Drosophila melanogaster Acp53Ea – Accessory gland protein Acp53Ea

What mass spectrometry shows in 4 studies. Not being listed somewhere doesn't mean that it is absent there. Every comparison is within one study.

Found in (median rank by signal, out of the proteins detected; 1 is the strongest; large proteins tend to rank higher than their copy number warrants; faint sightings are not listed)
• male accessory gland — rank 5 of 1500 (1 study)
• female reproductive tract — rank 14 of 1700 (1 study)
• whole body — rank 180 of 4300 (2 studies, 38 to 320)
• testis — rank 1200 of 5700 (1 study)

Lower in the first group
• germ-free vs conventionally reared [whole Drosophila melanogaster flies]: 1.7x (n=3)